Title: VIT_05s0020g03180 – Photosystem I reaction center subunit II, chloroplastic in Vitis vinifera [A5AEB4]

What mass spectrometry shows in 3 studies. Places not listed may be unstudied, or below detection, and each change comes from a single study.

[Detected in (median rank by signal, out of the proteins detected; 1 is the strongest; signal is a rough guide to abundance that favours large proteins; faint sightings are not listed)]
  young leaf (Vitis vinifera with Grapevine red blotch virus); #48 of 2400 (1 study)
  young leaf; #57 of 2400 (1 study)
  leaf; #73 of 2900 (1 study)
  leaf petiole (Vitis vinifera with Grapevine red blotch virus); #94 of 4000 (1 study)
  leaf petiole; #96 of 3900 (1 study)
  leaf (Vitis vinifera with Grapevine red blotch virus); #91 of 3000 (1 study)
  berry mesocarp; #240 of 1400 (1 study)
  berry skin; #270 of 1000 (1 study)
  berry skin (Vitis vinifera with Vitis berlandieri with Vitis riparia); #300 of 1000 (1 study)
  berry skin (Vitis vinifera with Vitis labrusca); #430 of 820 (1 study)

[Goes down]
  veraison vs pre-veraison [berry mesocarp of Niagara Rosada grapevine]: 1.7x (n=3)
  post-veraison vs pre-veraison [berry mesocarp of Niagara Rosada grapevine]: 3.3x (n=3)
  post-veraison vs veraison [berry mesocarp of Niagara Rosada grapevine]: 1.8x (n=3)